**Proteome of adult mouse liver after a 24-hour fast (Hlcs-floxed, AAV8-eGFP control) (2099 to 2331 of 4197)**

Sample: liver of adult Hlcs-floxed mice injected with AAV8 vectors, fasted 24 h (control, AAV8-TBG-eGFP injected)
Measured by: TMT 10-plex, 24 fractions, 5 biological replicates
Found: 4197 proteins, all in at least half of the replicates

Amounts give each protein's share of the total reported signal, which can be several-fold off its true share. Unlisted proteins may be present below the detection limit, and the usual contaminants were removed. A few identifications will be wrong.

| rank | gene or accession | accession | description | abundance (ppm) |
| --- | --- | --- | --- | --- |
| 2099 | Msrb2 | Q78J03 | Methionine-R-sulfoxide reductase B2, mitochondrial | 65 |
| 2100 | XP_011241590.1 | XP_011241590.1 | phosphatidylinositol 5-phosphate 4-kinase type-2 gamma isoform X1 | 65 |
| 2101 | Abcc3 | B2RX12 | ATP-binding cassette sub-family C member 3 | 65 |
| 2102 | Gvin1 | XP_017167845.1 | interferon-induced very large GTPase 1 isoform X1 | 65 |
| 2103 | Mvd | Q99JF5 | Diphosphomevalonate decarboxylase | 65 |
| 2104 | Hnrnpr | XP_030109706.1 | heterogeneous nuclear ribonucleoprotein R isoform X2 | 65 |
| 2105 | Mif | P34884 | Macrophage migration inhibitory factor | 65 |
| 2106 | Cd81 | P35762 | CD81 antigen | 65 |
| 2107 | Nadsyn1 | Q711T7 | Glutamine-dependent NAD(+) synthetase | 65 |
| 2108 | H2az1 | P0C0S6 | Histone H2A.Z | 65 |
| 2109 | Nutf2 | P61971 | Nuclear transport factor 2 | 64 |
| 2110 | Rbp1 | Q00915 | Retinol-binding protein 1 | 64 |
| 2111 | Babam1 | Q3UI43 | BRISC and BRCA1-A complex member 1 | 64 |
| 2112 | Mcat | Q8R3F5 | Malonyl-CoA-acyl carrier protein transacylase, mitochondrial | 64 |
| 2113 | Ppat | Q8CIH9 | Amidophosphoribosyltransferase | 64 |
| 2114 | Bnip1 | Q6QD59 | Vesicle transport protein SEC20 | 64 |
| 2115 | Coq3 | Q8BMS4 | Ubiquinone biosynthesis O-methyltransferase, mitochondrial | 64 |
| 2116 | Mtmr10 | Q7TPM9 | Myotubularin-related protein 10 | 64 |
| 2117 | Hpcal1 | P62748 | Hippocalcin-like protein 1 | 64 |
| 2118 | Osbpl8 | B9EJ86 | Oxysterol-binding protein-related protein 8 | 64 |
| 2119 | Usp16 | Q99LG0 | Ubiquitin carboxyl-terminal hydrolase 16 | 64 |
| 2120 | XP_006509098.1 | XP_006509098.1 | RNA-binding protein with multiple splicing isoform X2 | 64 |
| 2121 | Chmp5 | Q9D7S9 | Charged multivesicular body protein 5 | 64 |
| 2122 | XP_006534173.1 | XP_006534173.1 | diamine acetyltransferase 2 isoform X1 | 64 |
| 2123 | Coro1a | O89053 | Coronin-1A | 64 |
| 2124 | Ttc39c | Q8VE09 | Tetratricopeptide repeat protein 39C | 64 |
| 2125 | Mapk9 | Q9WTU6 | Mitogen-activated protein kinase 9 | 63 |
| 2126 | Pde3b | Q61409 | cGMP-inhibited 3',5'-cyclic phosphodiesterase 3B | 63 |
| 2127 | Txlna | Q6PAM1 | Alpha-taxilin | 63 |
| 2128 | Slc38a3 | Q9DCP2 | Sodium-coupled neutral amino acid transporter 3 | 63 |
| 2129 | Hist2h2aa1 | Q6GSS7 | Histone H2A type 2-A | 63 |
| 2130 | Brap | Q99MP8 | BRCA1-associated protein | 63 |
| 2131 | Dcaf5 | Q80T85 | DDB1- and CUL4-associated factor 5 | 63 |
| 2132 | XP_011237010.1 | XP_011237010.1 | mannose-1-phosphate guanyltransferase alpha isoform X1 | 63 |
| 2133 | XP_006504178.1 | XP_006504178.1 | sister chromatid cohesion protein PDS5 homolog A isoform X1 | 63 |
| 2134 | Osbpl9 | XP_006502680.2 | oxysterol-binding protein-related protein 9 isoform X1 | 63 |
| 2135 | Timm13 | P62075 | Mitochondrial import inner membrane translocase subunit Tim13 | 63 |
| 2136 | Nmt2 | O70311 | Glycylpeptide N-tetradecanoyltransferase 2 | 63 |
| 2137 | U2af2 | P26369 | Splicing factor U2AF 65 kDa subunit | 63 |
| 2138 | Ndufa8 | Q9DCJ5 | NADH dehydrogenase [ubiquinone] 1 alpha subcomplex subunit 8 | 63 |
| 2139 | Dnajc1 | Q61712 | DnaJ homolog subfamily C member 1 | 63 |
| 2140 | Top1 | Q04750 | DNA topoisomerase 1 | 63 |
| 2141 | Agfg2 | NP_001290195.1 | arf-GAP domain and FG repeat-containing protein 2 isoform 3 | 63 |
| 2142 | Tbrg4 | Q91YM4 | FAST kinase domain-containing protein 4 | 63 |
| 2143 | Dtd2 | Q8BHA3 | D-aminoacyl-tRNA deacylase 2 | 63 |
| 2144 | F10 | NP_001229297.1 | coagulation factor X isoform 1 | 63 |
| 2145 | Serpini2 | Q9JK88 | Serpin I2 | 63 |
| 2146 | Vta1 | Q9CR26 | Vacuolar protein sorting-associated protein VTA1 homolog | 62 |
| 2147 | Dctn1 | O08788 | Dynactin subunit 1 | 62 |
| 2148 | Itsn2 | XP_030102487.1 | intersectin-2 isoform X1 | 62 |
| 2149 | Bola1 | Q9D8S9 | BolA-like protein 1 | 62 |
| 2150 | Ppp4r2 | Q0VGB7 | Serine/threonine-protein phosphatase 4 regulatory subunit 2 | 62 |
| 2151 | Rnf114 | Q9ET26 | E3 ubiquitin-protein ligase RNF114 | 62 |
| 2152 | Tex2 | Q6ZPJ0 | Testis-expressed protein 2 | 62 |
| 2153 | XP_036019483.1 | XP_036019483.1 | microtubule-actin cross-linking factor 1 isoform X1 | 62 |
| 2154 | B4galnt1 | Q09200 | Beta-1,4 N-acetylgalactosaminyltransferase 1 | 62 |
| 2155 | Gps1 | NP_663345.2 | COP9 signalosome complex subunit 1 isoform 1 | 62 |
| 2156 | Glyctk | Q8QZY2 | Glycerate kinase | 62 |
| 2157 | Ugt3a1 | Q3UP75 | UDP-glucuronosyltransferase 3A1 | 62 |
| 2158 | Cfdp1 | O88271 | Craniofacial development protein 1 | 62 |
| 2159 | Mrps17 | Q9CQE3 | Small ribosomal subunit protein uS17m | 62 |
| 2160 | Stam2 | O88811 | Signal transducing adapter molecule 2 | 62 |
| 2161 | XP_036022186.1 | XP_036022186.1 | coatomer subunit gamma-2 isoform X1 | 62 |
| 2162 | Rpl6 | P47911 | Large ribosomal subunit protein eL6 | 62 |
| 2163 | Rabggta | Q9JHK4 | Geranylgeranyl transferase type-2 subunit alpha | 62 |
| 2164 | XP_011240644.1 | XP_011240644.1 | plasmalemma vesicle-associated protein isoform X1 | 62 |
| 2165 | Hmga1 | NP_001160017.1 | high mobility group protein HMG-I/HMG-Y isoform d | 62 |
| 2166 | Alg5 | Q9DB25 | Dolichyl-phosphate beta-glucosyltransferase | 61 |
| 2167 | Mob1b | Q8BPB0 | MOB kinase activator 1B | 61 |
| 2168 | Rbm39 | Q8VH51 | RNA-binding protein 39 | 61 |
| 2169 | Supt5h | O55201 | Transcription elongation factor SPT5 | 61 |
| 2170 | XP_006523815.1 | XP_006523815.1 | afadin isoform X1 | 61 |
| 2171 | Cpn2 | Q9DBB9 | Carboxypeptidase N subunit 2 | 61 |
| 2172 | Ilkap | Q8R0F6 | Integrin-linked kinase-associated serine/threonine phosphatase 2C | 61 |
| 2173 | Dhx36 | Q8VHK9 | ATP-dependent DNA/RNA helicase DHX36 | 61 |
| 2174 | Cisd2 | Q9CQB5 | CDGSH iron-sulfur domain-containing protein 2 | 61 |
| 2175 | Timm50 | Q9D880 | Mitochondrial import inner membrane translocase subunit TIM50 | 61 |
| 2176 | Srsf2 | Q62093 | Serine/arginine-rich splicing factor 2 | 61 |
| 2177 | Aamdc | Q8R0P4 | Mth938 domain-containing protein | 61 |
| 2178 | XP_036009917.1 | XP_036009917.1 | erlin-2 isoform X1 | 61 |
| 2179 | Erlec1 | Q8VEH8 | Endoplasmic reticulum lectin 1 | 61 |
| 2180 | Ifi204 | P0DOV2 | Interferon-activable protein 204 | 61 |
| 2181 | XP_006509211.1 | XP_006509211.1 | protein Hook homolog 3 isoform X1 | 61 |
| 2182 | Dcaf11 | Q91VU6 | DDB1- and CUL4-associated factor 11 | 61 |
| 2183 | Mrps16 | Q9CPX7 | Small ribosomal subunit protein bS16m | 61 |
| 2184 | Ehd1 | Q9WVK4 | EH domain-containing protein 1 | 61 |
| 2185 | XP_011240077.1 | XP_011240077.1 | ataxin-2-like protein isoform X1 | 61 |
| 2186 | Rer1 | Q9CQU3 | Protein RER1 | 61 |
| 2187 | XP_030097935.1 | XP_030097935.1 | 7-dehydrocholesterol reductase isoform X2 | 60 |
| 2188 | Gmfb | XP_030103769.1 | glia maturation factor beta isoform X1 | 60 |
| 2189 | Ero1a | Q8R180 | ERO1-like protein alpha | 60 |
| 2190 | Snrnp200 | Q6P4T2 | U5 small nuclear ribonucleoprotein 200 kDa helicase | 60 |
| 2191 | Fkbp1a | P26883 | Peptidyl-prolyl cis-trans isomerase FKBP1A | 60 |
| 2192 | Cyp4f15 | NP_598888.1 | cytochrome P450, family 4, subfamily f, polypeptide 15 isoform 1 | 60 |
| 2193 | XP_036011414.1 | XP_036011414.1 | ankyrin-3 isoform X1 | 60 |
| 2194 | Map2k4 | NP_001303296.1 | dual specificity mitogen-activated protein kinase kinase 4 isoform a | 60 |
| 2195 | Trmt6 | Q8CE96 | tRNA (adenine(58)-N(1))-methyltransferase non-catalytic subunit TRM6 | 60 |
| 2196 | Lypla2 | Q9WTL7 | Acyl-protein thioesterase 2 | 60 |
| 2197 | XP_036021304.1 | XP_036021304.1 | diablo homolog, mitochondrial isoform X1 | 60 |
| 2198 | Shfl | Q8CAK3 | Shiftless antiviral inhibitor of ribosomal frameshifting protein homolog | 60 |
| 2199 | Mtr | A6H5Y3 | Methionine synthase | 60 |
| 2200 | Rhog | P84096 | Rho-related GTP-binding protein RhoG | 60 |
| 2201 | Atad1 | Q9D5T0 | Outer mitochondrial transmembrane helix translocase | 60 |
| 2202 | XP_006504113.1 | XP_006504113.1 | biorientation of chromosomes in cell division protein 1-like 1 isoform X1 | 59 |
| 2203 | Ganc | Q8BVW0 | Neutral alpha-glucosidase C | 59 |
| 2204 | Cemip2 | Q5FWI3 | Cell surface hyaluronidase | 59 |
| 2205 | Nceh1 | Q8BLF1 | Neutral cholesterol ester hydrolase 1 | 59 |
| 2206 | Ppp6c | Q9CQR6 | Serine/threonine-protein phosphatase 6 catalytic subunit | 59 |
| 2207 | Lpin2 | NP_001158357.1 | phosphatidate phosphatase LPIN2 isoform 1 | 59 |
| 2208 | Q9CYI0 | Q9CYI0 | Protein Njmu-R1 | 59 |
| 2209 | XP_011245709.1 | XP_011245709.1 | carboxypeptidase N catalytic chain isoform X1 | 59 |
| 2210 | Il1rap | Q61730 | Interleukin-1 receptor accessory protein | 59 |
| 2211 | Acad12 | NP_848914.2 | acyl-Coenzyme A dehydrogenase family, member 10-like | 59 |
| 2212 | Lrrc47 | Q505F5 | Leucine-rich repeat-containing protein 47 | 59 |
| 2213 | Uba6 | Q8C7R4 | Ubiquitin-like modifier-activating enzyme 6 | 59 |
| 2214 | Pak1ip1 | Q9DCE5 | p21-activated protein kinase-interacting protein 1 | 59 |
| 2215 | Dync1li2 | Q6PDL0 | Cytoplasmic dynein 1 light intermediate chain 2 | 59 |
| 2216 | S100a9 | P31725 | Protein S100-A9 | 59 |
| 2217 | Dynll1 | P63168 | Dynein light chain 1, cytoplasmic | 59 |
| 2218 | Q8WUR0 | Q8WUR0 | Protein C19orf12 homolog | 58 |
| 2219 | Dido1 | Q8C9B9 | Death-inducer obliterator 1 | 58 |
| 2220 | Rbm8a | Q9CWZ3 | RNA-binding protein 8A | 58 |
| 2221 | Tln2 | XP_006511501.1 | talin-2 isoform X2 | 58 |
| 2222 | Mrpl50 | Q8VDT9 | Large ribosomal subunit protein mL50 | 58 |
| 2223 | Carnmt1 | Q80UY1 | Carnosine N-methyltransferase | 58 |
| 2224 | Api5 | NP_001292187.1 | apoptosis inhibitor 5 isoform 1 | 58 |
| 2225 | Emc2 | Q9CRD2 | ER membrane protein complex subunit 2 | 58 |
| 2226 | Smc1a | Q9CU62 | Structural maintenance of chromosomes protein 1A | 58 |
| 2227 | Hspa13 | Q8BM72 | Heat shock 70 kDa protein 13 | 58 |
| 2228 | Arfgef2 | A2A5R2 | Brefeldin A-inhibited guanine nucleotide-exchange protein 2 | 58 |
| 2229 | Slc16a7 | O70451 | Monocarboxylate transporter 2 | 58 |
| 2230 | Msr1 | P30204 | Macrophage scavenger receptor types I and II | 58 |
| 2231 | Bin2 | NP_001257466.1 | bridging integrator 2 isoform 1 | 58 |
| 2232 | XP_006509313.1 | XP_006509313.1 | cationic amino acid transporter 2 isoform X1 | 57 |
| 2233 | Atp1b3 | P97370 | Sodium/potassium-transporting ATPase subunit beta-3 | 57 |
| 2234 | Plin5 | Q8BVZ1 | Perilipin-5 | 57 |
| 2235 | Akap1 | O08715 | A-kinase anchor protein 1, mitochondrial | 57 |
| 2236 | Stx12 | Q9ER00 | Syntaxin-12 | 57 |
| 2237 | L3hypdh | Q9CXA2 | Trans-L-3-hydroxyproline dehydratase | 57 |
| 2238 | Armc1 | Q9D7A8 | Armadillo repeat-containing protein 1 | 57 |
| 2239 | Renbp | P82343 | N-acylglucosamine 2-epimerase | 57 |
| 2240 | Mat2b | Q99LB6 | Methionine adenosyltransferase 2 subunit beta | 57 |
| 2241 | XP_017171477.1 | XP_017171477.1 | serine/threonine-protein kinase 24 isoform X1 | 57 |
| 2242 | Cops3 | O88543 | COP9 signalosome complex subunit 3 | 57 |
| 2243 | Sugt1 | Q9CX34 | Protein SGT1 homolog | 57 |
| 2244 | Timm21 | Q8CCM6 | Mitochondrial import inner membrane translocase subunit Tim21 | 57 |
| 2245 | Vasn | Q9CZT5 | Vasorin | 57 |
| 2246 | Anp32e | P97822 | Acidic leucine-rich nuclear phosphoprotein 32 family member E | 57 |
| 2247 | Dhx9 | XP_011246220.1 | ATP-dependent RNA helicase A isoform X1 | 57 |
| 2248 | Rfk | Q8CFV9 | Riboflavin kinase | 57 |
| 2249 | Myo1c | Q9WTI7 | Unconventional myosin-Ic | 57 |
| 2250 | Itgb3 | O54890 | Integrin beta-3 | 56 |
| 2251 | Sec23b | Q9D662 | Protein transport protein Sec23B | 56 |
| 2252 | Fhl1 | P97447 | Four and a half LIM domains protein 1 | 56 |
| 2253 | Kif5a | P33175 | Kinesin heavy chain isoform 5A | 56 |
| 2254 | Ppp2ca | P63330 | Serine/threonine-protein phosphatase 2A catalytic subunit alpha isoform | 56 |
| 2255 | Slc39a7 | Q31125 | Zinc transporter SLC39A7 | 56 |
| 2256 | XP_006540391.1 | XP_006540391.1 | isochorismatase domain-containing protein 2B isoform X1 | 56 |
| 2257 | XP_006500756.1 | XP_006500756.1 | tumor protein D54 isoform X1 | 56 |
| 2258 | Ebp | P70245 | 3-beta-hydroxysteroid-Delta(8),Delta(7)-isomerase | 56 |
| 2259 | XP_030108561.1 | XP_030108561.1 | muscleblind-like protein 1 isoform X1 | 56 |
| 2260 | Sypl1 | O09117 | Synaptophysin-like protein 1 | 56 |
| 2261 | NP_001349662.1 | NP_001349662.1 | serine/threonine-protein phosphatase 2A activator isoform 1 | 56 |
| 2262 | XP_006503732.1 | XP_006503732.1 | alpha-adducin isoform X1 | 56 |
| 2263 | Herc4 | Q6PAV2 | Probable E3 ubiquitin-protein ligase HERC4 | 56 |
| 2264 | Eif2b5 | Q8CHW4 | Translation initiation factor eIF2B subunit epsilon | 56 |
| 2265 | Casc3 | Q8K3W3 | Protein CASC3 | 56 |
| 2266 | H1-1 | P43275 | Histone H1.1 | 55 |
| 2267 | Gbp7 | Q91Z40 | Guanylate-binding protein 7 | 55 |
| 2268 | Nckap1 | NP_001277674.1 | nck-associated protein 1 isoform a | 55 |
| 2269 | Mapk14 | P47811 | Mitogen-activated protein kinase 14 | 55 |
| 2270 | Ggact | Q923B0 | Gamma-glutamylaminecyclotransferase | 55 |
| 2271 | Plod1 | Q9R0E2 | Procollagen-lysine,2-oxoglutarate 5-dioxygenase 1 | 55 |
| 2272 | Adck5 | Q80V03 | Uncharacterized aarF domain-containing protein kinase 5 | 55 |
| 2273 | Bri3bp | Q8BXV2 | BRI3-binding protein | 55 |
| 2274 | XP_036016643.1 | XP_036016643.1 | endoplasmic reticulum-Golgi intermediate compartment protein 1 isoform X1 | 55 |
| 2275 | Emc8 | O70378 | ER membrane protein complex subunit 8 | 55 |
| 2276 | Man2b2 | O54782 | Epididymis-specific alpha-mannosidase | 55 |
| 2277 | XP_006534695.1 | XP_006534695.1 | E3 ubiquitin-protein ligase RNF213 isoform X3 | 55 |
| 2278 | Ahcyl2 | Q68FL4 | Putative adenosylhomocysteinase 3 | 55 |
| 2279 | Nanp | Q9CPT3 | N-acylneuraminate-9-phosphatase | 55 |
| 2280 | Gamt | O35969 | Guanidinoacetate N-methyltransferase | 55 |
| 2281 | XP_030101251.1 | XP_030101251.1 | partner of Y14 and mago isoform X1 | 55 |
| 2282 | Ndufv3 | NP_084363.2 | NADH dehydrogenase [ubiquinone] flavoprotein 3, mitochondrial isoform 1 | 55 |
| 2283 | Mrpl44 | Q9CY73 | Large ribosomal subunit protein mL44 | 55 |
| 2284 | Glrx5 | Q80Y14 | Glutaredoxin-related protein 5, mitochondrial | 55 |
| 2285 | Ube2r2 | Q6ZWZ2 | Ubiquitin-conjugating enzyme E2 R2 | 54 |
| 2286 | Zyx | Q62523 | Zyxin | 54 |
| 2287 | Washc2 | Q6PGL7 | WASH complex subunit 2 | 54 |
| 2288 | Nsf | P46460 | Vesicle-fusing ATPase | 54 |
| 2289 | XP_006515120.1 | XP_006515120.1 | trafficking protein particle complex subunit 12 isoform X1 | 54 |
| 2290 | Serpinb9 | XP_006516689.1 | serpin B9 isoform X1 | 54 |
| 2291 | Vamp8 | O70404 | Vesicle-associated membrane protein 8 | 54 |
| 2292 | Mrps34 | Q9JIK9 | Small ribosomal subunit protein mS34 | 54 |
| 2293 | Fundc2 | Q9D6K8 | FUN14 domain-containing protein 2 | 54 |
| 2294 | XP_006501505.1 | XP_006501505.1 | carbonic anhydrase 14 isoform X1 | 54 |
| 2295 | Csnk2a1 | Q60737 | Casein kinase II subunit alpha | 54 |
| 2296 | Ube2j1 | Q9JJZ4 | Ubiquitin-conjugating enzyme E2 J1 | 54 |
| 2297 | Gnas | Q6R0H7 | Guanine nucleotide-binding protein G(s) subunit alpha isoforms XLas | 54 |
| 2298 | Rab24 | P35290 | Ras-related protein Rab-24 | 54 |
| 2299 | XP_011242624.1 | XP_011242624.1 | galectin-8 isoform X3 | 54 |
| 2300 | Rdh14 | Q9ERI6 | Retinol dehydrogenase 14 | 54 |
| 2301 | Oxct1 | Q9D0K2 | Succinyl-CoA:3-ketoacid coenzyme A transferase 1, mitochondrial | 54 |
| 2302 | Sugct | Q7TNE1 | Succinyl-CoA:glutarate CoA-transferase | 53 |
| 2303 | Lancl1 | O89112 | Glutathione S-transferase LANCL1 | 53 |
| 2304 | Eppk1 | Q8R0W0 | Epiplakin | 53 |
| 2305 | Thumpd3 | P97770 | tRNA (guanine(6)-N(2))-methyltransferase THUMP3 | 53 |
| 2306 | XP_036017329.1 | XP_036017329.1 | glycerol-3-phosphate acyltransferase 1, mitochondrial isoform X1 | 53 |
| 2307 | Sdhd | Q9CXV1 | Succinate dehydrogenase [ubiquinone] cytochrome b small subunit, mitochondrial | 53 |
| 2308 | Rab32 | Q9CZE3 | Ras-related protein Rab-32 | 53 |
| 2309 | Capns1 | O88456 | Calpain small subunit 1 | 53 |
| 2310 | XP_036016068.1 | XP_036016068.1 | PEST proteolytic signal-containing nuclear protein isoform X1 | 53 |
| 2311 | Map2k1 | P31938 | Dual specificity mitogen-activated protein kinase kinase 1 | 53 |
| 2312 | Stx8 | O88983 | Syntaxin-8 | 53 |
| 2313 | Tex264 | E9Q137 | Testis-expressed protein 264 homolog | 53 |
| 2314 | XP_006509627.1 | XP_006509627.1 | manganese-transporting ATPase 13A1 isoform X1 | 53 |
| 2315 | Golga3 | XP_006535024.1 | golgin subfamily A member 3 isoform X1 | 53 |
| 2316 | Snx15 | Q91WE1 | Sorting nexin-15 | 53 |
| 2317 | Mpp1 | P70290 | 55 kDa erythrocyte membrane protein | 53 |
| 2318 | Ndufaf1 | Q9CWX2 | Complex I intermediate-associated protein 30, mitochondrial | 53 |
| 2319 | XP_011244355.1 | XP_011244355.1 | pyridoxal-dependent decarboxylase domain-containing protein 1 isoform X1 | 53 |
| 2320 | Hmgb3 | O54879 | High mobility group protein B3 | 52 |
| 2321 | Fam210b | Q9D8B6 | Protein FAM210B, mitochondrial | 52 |
| 2322 | Ppp3ca | P63328 | Protein phosphatase 3 catalytic subunit alpha | 52 |
| 2323 | XP_006519422.1 | XP_006519422.1 | exportin-7 isoform X1 | 52 |
| 2324 | Luc7l3 | Q5SUF2 | Luc7-like protein 3 | 52 |
| 2325 | Gchfr | P99025 | GTP cyclohydrolase 1 feedback regulatory protein | 52 |
| 2326 | Tm9sf2 | P58021 | Transmembrane 9 superfamily member 2 | 52 |
| 2327 | Ipo7 | Q9EPL8 | Importin-7 | 52 |
| 2328 | Slc30a1 | Q60738 | Proton-coupled zinc antiporter SLC30A1 | 52 |
| 2329 | Palmd | Q9JHU2 | Palmdelphin | 52 |
| 2330 | Fam98a | Q3TJZ6 | Protein FAM98A | 52 |
| 2331 | Eif2b4 | Q61749 | Translation initiation factor eIF2B subunit delta | 52 |